**SHC1, SHC-transforming protein 1 in Gallus gallus**

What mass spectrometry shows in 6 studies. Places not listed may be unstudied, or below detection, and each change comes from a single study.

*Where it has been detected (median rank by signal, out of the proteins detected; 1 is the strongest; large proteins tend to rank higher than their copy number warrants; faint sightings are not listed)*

midbrain — #1000 of 5800 (1 study)
bursa of Fabricius (Gallus gallus with Reticuloendotheliosis virus) — #1700 of 5600 (1 study)
chondrogenic micromass culture — #2000 of 5900 (1 study)
DT40 cells — #2200 of 5100 (2 studies, 2100 to 2300)
liver — #2900 of 5300 (1 study)

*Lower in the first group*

chondrogenic micromass cultures from chicken embryonic limb bud chondroprogenitor cells | day 6 vs day 1 of chondrogenic culture | 2.5× (n=3)